**Bos taurus LUC7 like (LUC7L) [F1MMH3]**

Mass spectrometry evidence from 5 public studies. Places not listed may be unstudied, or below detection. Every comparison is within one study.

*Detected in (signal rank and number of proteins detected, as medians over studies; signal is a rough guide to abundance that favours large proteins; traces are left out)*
- testis  rank 960 of 4400 (1 study)
- MDBK cells  rank 1200 of 3100 (1 study)
- MDBK cells (Bos taurus with Caprine alphaherpesvirus 1)  rank 1300 of 3100 (1 study)
- blastocyst  rank 1200 of 2200 (2 studies, 1100 to 1300)
- granulosa cells  rank 1700 of 4100 (1 study)